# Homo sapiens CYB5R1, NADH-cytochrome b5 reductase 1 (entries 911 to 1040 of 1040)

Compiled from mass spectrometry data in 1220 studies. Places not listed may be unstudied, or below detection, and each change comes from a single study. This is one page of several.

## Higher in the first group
• human PANC-1 pancreatic cancer cells | RMC-7977 (168 h) vs DMSO | 1.9× (n=3)
• pancreatic cells differentiated in vitro from human embryonic stem cell line HUES8 | day 59 duct-like organoids vs day 13 pancreatic progenitors | 1.7× (n=3)
• human PaTu-8988T pancreatic cancer cells | 5 uM brequinar (24 h) vs DMSO | 1.4× (n=3)
• human PC3 cells | compound T (48 h) vs DMSO | 1.5× (n=3)
• human ReNcell neural stem cells differentiated into neurons | day 3 vs day 0 of neuronal induction, 2D culture | 1.9× (n=2)
• human ReNcell neural stem cells differentiated into neurons | day 8 vs day 0 of neuronal induction, 2D culture | 2.4× (n=2)
• human ReNcell neural stem cells differentiated into neurons | day 18 vs day 0 of neuronal induction, 2D culture | 3.1× (n=2)
• human ReNcell neural stem cells differentiated into neurons | day 3 vs day 0 of neuronal induction, 3D culture | 1.6× (n=2); this study has 2 more such comparisons
• human RPE1 cells arrested in G1 with palbociclib | palbociclib 6 days vs 2 days | 1.7× (n=3)
• human RPE1 cells arrested in G1 with palbociclib | palbociclib alone (enlarged) vs palbociclib plus Torin1 for 6 days | 1.4× (n=3)
• human SH-SY5Y neuroblastoma cells | retinoic acid (7 days) vs vehicle | quantified only in RA 7 d (n=3)
• human SH-SY5Y neuroblastoma cells | differentiated vs undifferentiated, wild type | 1.9× (n=3)
• human SH-SY5Y neuroblastoma cells | FT671 vs DMSO, undifferentiated | 3.5× (n=3)
• human SH-SY5Y neuroblastoma cells | retinoic acid in 10% FBS for 6 days vs undifferentiated | 4.5× (n=3)
• human SH-SY5Y neuroblastoma cells | retinoic acid then retinoic acid plus TPA in 10% FBS for 6 days vs undifferentiated | 3.7× (n=3)
• human SH-SY5Y neuroblastoma cells | retinoic acid in 3% FBS for 6 days vs undifferentiated | 4.4× (n=3)
• human SH-SY5Y neuroblastoma cells | retinoic acid then retinoic acid plus TPA in 3% FBS for 6 days vs undifferentiated | 2.7× (n=3)
• human SH-SY5Y neuroblastoma cells | differentiation for 10 days vs undifferentiated, wild type | 3.2× (n=3)
• human pluripotent stem cells differentiating into cerebral organoids | 8 days vs 0 min of differentiation | 1.5× (n=4)
• human SUM159 breast cancer cells | MZ1-resistant vs parental | 1.9× (n=4)
• undifferentiated human THP-1 monocytic cells | 20 nm ammonium gold nanoparticles (15 µg/mL, 24 h) vs untreated | 1.6× (n=3)
• human THP-1 cells | Semliki Forest virus infection vs mock | 2.3× (n=4)
• PMA-differentiated human THP-1 macrophages vs human THP-1 cells | PMA-differentiated M0 macrophages vs undifferentiated THP-1 monocytes | 2.9× (n=3)
• human naive pluripotent stem cells differentiated in 2D culture toward trophectoderm | 2% DMSO vs N2B27 medium without DMSO | 2×
• human U937 promonocytic cells | DON vs untreated | 1.3× (n=3)
• human WaGa Merkel cell carcinoma cells | TA shRNA knockdown vs no knockdown, both with doxycycline for 9 days | 3.4× (n=3)
• human WaGa Merkel cell carcinoma cells | TA shRNA knockdown vs wild type (10 days) | 2.6× (n=3)
• human WI-38 fibroblast cells | aging vs control | 3.1×

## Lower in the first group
• human 22Rv1 prostate cancer cells vs human RWPE-1 benign prostate epithelial cells | 22Rv1 prostate cancer cells vs benign RWPE-1 cells, both in MEM | 1.8× (n=3)
• human A375 melanoma cells | riboflavin-deficient vs 1 µM riboflavin medium, 96 h | 1.9× (n=5)
• human A375 melanoma cells | riboflavin-deficient vs 1 µM riboflavin medium, 144 h | 2.9× (n=5)
• primary human brain astrocytes cultured from healthy cortical tissue | SARS-CoV-2 infection vs mock | 1.4× (n=3)
• primary human brain astrocytes cultured from healthy cortical tissue | HIV-1 and SARS-CoV-2 co-infection vs mock | 1.5× (n=3)
• primary B cells isolated from human peripheral blood and cultured | EBV infection (2 days) vs uninfected | 1.3× (n=3)
• primary B cells isolated from human peripheral blood and cultured | EBV infection (4 days) vs uninfected | 2.3× (n=3)
• primary B cells isolated from human peripheral blood and cultured | EBV infection (7 days) vs uninfected | 2.1× (n=3)
• primary B cells isolated from human peripheral blood and cultured | EBV infection (14 days) vs uninfected | 1.8× (n=3)
• primary B cells isolated from human peripheral blood and cultured | EBV infection (28 days) vs uninfected | 2× (n=3)
• human BT-549 breast cancer cells vs human MCF-10A breast epithelial cells | BT-549 triple-negative breast cancer cells vs non-tumorigenic MCF-10A cells | 6.2× (n=9)
• human BxPC-3 pancreatic ductal adenocarcinoma cells | RS-35d (20 µM, 24 h) vs DMSO vehicle | 2.4× (n=3)
• human C3A hepatocellular carcinoma cells | 3D culture vs 2D culture | 2.3× (n=3)
• brain microvessels isolated from post-mortem human cortex | development group (neonates and infants) vs children and adults | 2.2× (n=10)
• primary normal human epidermal keratinocytes (NHEK) expanded in culture | UVA irradiation (7 days) vs unirradiated | 1.5× (n=3)
• laser-microdissected epithelial cells from human fallopian tube lesions and high-grade serous carcinoma | invasive carcinoma vs FOXJ1-negative epithelium | 2.3× (n=6)
• immature hepatocytes (day 16 of differentiation) derived from human embryonic stem cells | HNF4A DNA-binding domain deletion vs wild type, at day 16 | 1.6× (n=4)
• human HT-29 colorectal adenocarcinoma cells | 25 µM mitragynine (24 h) vs DMSO vehicle | 1.8× (n=5)
• human HT-29 colorectal adenocarcinoma cells | 50 µM mitragynine (24 h) vs DMSO vehicle | 1.6× (n=5)
• human induced pluripotent stem cells 201B7 vs human dermal fibroblasts HDF1388 in culture | iPSC 201B7 vs parental dermal fibroblasts | 7.2× (n=3)
• infrarenal abdominal aorta tissue from human adults | aneurysm tissue without thrombus vs control aorta | 1.9× (n=5)
• laser-microdissected inner epidermis (excluding stratum corneum) of human skin biopsies | lesional vs non-lesional skin of psoriasis patients | 1.7× (n=8)
• human induced pluripotent stem cells differentiated into keratinocytes in culture | passage 0 vs day 17 of differentiation | 1.7× (n=5)
• human JeKo-1 mantle cell lymphoma cells with CRISPR activation | RNF19B activation vs non-targeting control, both after CTL019 CAR-T cells | 1.8× (n=3)
• human K029A melanoma cells | chronic BRAF-inhibitor resistant vs parental, both DMSO-treated | 3× (n=3)
• lysosomes isolated by Lyso-IP from human K562 CRISPRi cells (total lysosomal extract) | MYLIP knockdown vs non-targeting control | 1.4× (n=3)
• adjacent non-tumour kidney tissue from patients with chromophobe renal cell carcinoma | chromophobe renal cell carcinoma tumour vs adjacent healthy kidney tissue | 3.1× (n=10)
• formalin-fixed paraffin-embedded kidney transplant biopsies from patients | polyomavirus BK nephropathy vs stable graft function control | 3.6× (n=5, technical repeats)
• kidney organoids differentiated from human induced pluripotent stem cells | day 34 vs day 22 of differentiation | 1.5× (n=3)
• RIPA-soluble protein fraction of human liver tissue | severe alcohol-related hepatitis vs healthy liver | 1.7× (n=11)
• early-stage non-small cell lung cancer tumours | squamous cell carcinoma vs adenocarcinoma | 1.3× (n=32)
• early-stage non-small cell lung cancer tumours | large cell carcinoma vs adenocarcinoma | 1.3× (n=22)
• early-stage non-small cell lung cancer tumours | large cell neuroendocrine carcinoma vs adenocarcinoma | 1.3× (n=10)
• primary non-small cell lung tumours from patients | squamous cell carcinoma vs adenocarcinoma | 1.9× (n=24)
• human MCF-7 breast cancer cells | Melbourne Medium vs conventional DMEM, both in 2D culture | 1.9× (n=4)
• human MDA-MB-231 breast cancer cells vs human MCF-10A breast epithelial cells | MDA-MB-231 triple-negative breast cancer cells vs non-tumorigenic MCF-10A cells | 3.9× (n=9)
• formalin-fixed paraffin-embedded pancreas tissue from people | pancreatoblastoma vs normal | 1.6× (n=9)
• human PC3 prostate cancer cells vs human RWPE-1 benign prostate epithelial cells | PC3 prostate cancer cells vs benign RWPE-1 cells, both in MEM | 1.7× (n=3)
• laser-microdissected cells from formalin-fixed prostate tissue of a patient with signet ring cell carcinoma | signet ring carcinoma cells vs non-cancerous epithelial cells | 2.3× (n=3)
• human induced pluripotent stem cell-derived retinal pigment epithelium monolayers | 48 h after enzymatic dissociation vs undissociated monolayer | 1.4× (n=3)
• sonicate fluid from arthroplasty components removed at revision surgery from people | periprosthetic joint infection vs non-infectious arthroplasty failure | 2.9× (n=24)
• urothelial bladder cancer tissue from patients | stage T1 grade 2-3 vs stage Ta grade 1 tumours | 1.5× (n=6)
• urothelial bladder cancer tissue from patients | stage T2-T3 grade 3 vs stage Ta grade 1 tumours | 1.5× (n=6)

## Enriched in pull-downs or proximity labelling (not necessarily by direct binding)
• streptavidin pull-downs of mitochondrial fractions from human cultured cells expressing TurboID (BF) fusions | ATP5A pull-down vs mitochondrial-targeted control, empty vector, DMSO | 2× (n=3)
• BirA*-FLAG bait BioID streptavidin pull-downs from human Flp-In T-REx 293 cells | Kir2.1 Δ314-315 mutant BioID vs transmembrane control BioID | quantified only in Kir2.1 mutant (n=3)
• anti-FLAG pull-downs of mitochondria from human HEK293 Flp-In T-REx cells | FLAG-TOM20 pull-down vs control pull-down | 6.5× (n=4)
• anti-GFP BiCAP pull-downs from human HEK293T cells co-expressing V1 and V2 constructs | FAM134B BiCAP pull-down vs control vector pull-down | 3.5× (n=3)
• anti-GFP BiCAP pull-downs from human HEK293T cells co-expressing V1 and V2 constructs | FAM134B BiCAP pull-down vs control vector pull-down, both with Torin 1 | 6.1× (n=3)
• streptavidin pull-downs of APEX2-biotinylated proteins from human HEK293T cells | lysosomal APEX2 (LAMP1) vs cytosolic APEX2 (NES) | 2.7× (n=3)
• streptavidin pull-downs of biotinylated proteins from human HEK293T cells transiently expressing APEX2 fusion proteins | GPER1-APEX2 with estradiol vs APEX2-NES control | 2.9× (n=3)
• anti-FLAG pull-downs from mitochondria of human HEK293T cells | TOMM22-FLAG pull-down vs empty vector control | 7.6× (n=3)
• anti-FLAG pull-downs from mitochondria of human HEK293T cells | TOMM22-FLAG pull-down vs empty vector pull-down | 2.3× (n=4)
• anti-FLAG pull-downs from mitochondria of human HEK293T cells | TOMM22-FLAG pull-down vs empty vector pull-down, both after tBu-PhoX crosslinking | 23× (n=5)
• streptavidin pull-downs from ER membrane fractions of human HEK293T cells treated with oleic acid | TurboID-TMEM120A vs TurboID-NES | 4.8× (n=3)
• anti-His pull-downs from human HEK293T Flp-In T-REx cells after DSP cross-linking and digitonin lysis | AFG3L2-His pull-down vs cells without His-tagged bait | 2.3× (n=4)
• streptavidin pull-downs of biotinylated proteins from human HEK293 T-REx cells expressing miniTurboID-V5 | PRICKLE3 miniTurboID vs miniTurboID alone | 3.8× (n=5)
• anti-HA pull-downs from human HT29 colorectal cancer cells with doxycycline-induced transgene | POU5F1B-HA pull-down vs GFP control | 3.2× (n=3)
• anti-His magnetic bead pull-downs from lysates of human Huh7 cells | His-VHHp62 pull-down vs beads without VHHp62 | 7.5× (n=3)
• GFP-Trap pull-downs from lentivirally transduced human HUVECs | mEGFP-SEC22B pull-down vs mEGFP alone pull-down | 8.6× (n=3)
• human Group 3 medulloblastoma cells | NDP52 IP vs control IP, both irradiated | 2.9× (n=3)
• streptavidin pull-downs from human cells with doxycycline-induced NRAS Q61R expression after 14 days of senescence induction | 673A-Ald probe pull-down vs DMSO no-probe control | 2.8× (n=4)
• streptavidin pull-downs from patient-derived glioblastoma culture U3017MG | surface-biotinylated capture vs control capture, hypoxia | quantified only in Surface hypoxia (n=3)
• streptavidin pull-downs from patient-derived glioblastoma culture U3017MG | endocytosed biotinylated capture vs control capture, hypoxia | quantified only in Endocytosed hypoxia (n=3)
• APEX2 proximity-labelling streptavidin pull-downs from human U2OS Flp-In T-REx cells expressing mitochondria-anchored FRB-FIS1 | APEX2-ULK1-K46I vs APEX2 alone, both tethered to mitochondria | 4.3× (n=3)

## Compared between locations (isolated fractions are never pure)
• Homo sapiens | embryonal carcinoma cells vs foreskin fibroblasts | 5.4× lower (n=3)
• Homo sapiens A549 cells | late vs early endosomes, infected without amphotericin B | 1.7× lower (n=3)
• Homo sapiens | primary adipocytes vs stromal vascular fraction | 2.4× higher (n=7)
• Homo sapiens | blood outgrowth endothelial cells vs umbilical vein endothelial cells, both untreated | 2× higher (n=3)
• Homo sapiens CD4+ T cells | membrane/organelle fraction vs cytosol, resting cells | 3.9× higher (n=3)
• cortical brain tissue of healthy adult humans | isolated cerebral vessels vs bulk cortical tissue | 2.6× higher (n=4)
• Homo sapiens | cultured fibroblasts vs cultured keratinocytes | 7.2× lower (n=5)
• Homo sapiens | embryonic stem cells vs foreskin fibroblasts | quantified only in Fibroblasts (n=3)
• laser-microdissected epithelial cells from human fallopian tube lesions and high-grade serous carcinoma | FOXJ1-positive vs FOXJ1-negative epithelium | 2.8× higher (n=25)
• Homo sapiens | fibroblastic focus vs adjacent alveoli | 2.2× lower (n=6)
• Homo sapiens | foreskin fibroblasts vs H9 embryonic stem cells | 3.3× higher (n=3)
• Homo sapiens | foreskin fibroblasts vs HS980 embryonic stem cells | 2.4× higher (n=3)
• Homo sapiens | tumor cell regions vs cancer-associated fibroblast regions | 3.3× higher (n=3)
• Homo sapiens | HLE cells vs PH5CH hepatocytes | 1.6× lower (n=3)
• Homo sapiens | HUVECs vs iPSCs | 2.7× higher (n=3)
• Homo sapiens | hiPS cells vs HEK293 cells, both carrying inducible KRAB-dCas9 | 3.6× lower (n=3)
• Homo sapiens iPSC-derived cortical neurons | neurites vs somata, wild-type ZNF804A | 1.7× lower (n=5)
• Homo sapiens | KURAMOCHI vs OVSAHO cells | 2.3× higher (n=6)
• Homo sapiens | KURAMOCHI vs NIHOVCAR3 cells | 2.4× higher (n=6)
• Homo sapiens | KURAMOCHI vs CAOV3 cells | 2.1× higher (n=6)
• human heart tissue biopsies from patients undergoing mitral valve surgery | left atrium vs left ventricle | 2× lower (n=3)
• sorted cells of the IDH1-mutant astrocytoma-derived line LGG275 after growth factor withdrawal | CD44-negative GLAST-negative oligodendrocyte-like cells vs CD44-positive GLAST-positive astrocyte-like cells | 1.6× lower (n=3)
• Homo sapiens | liver sinusoidal endothelial cells vs hepatocytes | 10× lower (n=3)
• laser-microdissected formalin-fixed paraffin-embedded lung sections from people with idiopathic pulmonary fibrosis | blood vessels vs alveoli | 1.7× higher (n=3)
• extracellular vesicles from human MDA-MB-231 breast cancer cells | MoVes vs small EVs | 5.5× higher (n=3)
• Homo sapiens | hSYN1::dTomato+ neurons vs SOX2::EGFP+ progenitors at day 40 | 1.8× higher (n=3)
• Homo sapiens | hSYN1::dTomato+ neurons vs SOX2::EGFP+ progenitors at day 60 | 1.5× higher (n=3)
• Homo sapiens | islets vs exocrine tissue, non-pregnant | 1.5× higher (n=6)
• Homo sapiens | stroma vs tumor epithelium | 2.3× lower (n=15)
• Homo sapiens | RKO cells vs iPSCs | 3.9× higher (n=3)
• Homo sapiens | SCC-25 cells vs HSC-6 cells | 3.7× higher (n=3)
• Homo sapiens skeletal muscle | type II vs type I fibers, before training | 2.5× lower (n=12)
• Homo sapiens skeletal muscle | type II vs type I fibers, before training | 2.7× lower (n=12)
• Homo sapiens skeletal muscle fibers | fast-twitch vs slow-twitch fibers, before training | 2.5× lower (n=5)
• Homo sapiens | fibroblast-like synoviocytes vs mesenchymal stromal cells | 1.6× higher (n=5)
• Homo sapiens trophectoderm stem cells | extruded nanovesicles vs whole cell lysate | 3.6× higher (n=5)
• Homo sapiens | type 2 vs type 1 fibres, before training | 2.2× lower (n=4)

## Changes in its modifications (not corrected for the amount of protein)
• Y84 phosphorylation (Q9UHQ9): human pancreatic tissue | pancreatic tumor vs non-tumor tissue | 2.8× lower (n=15)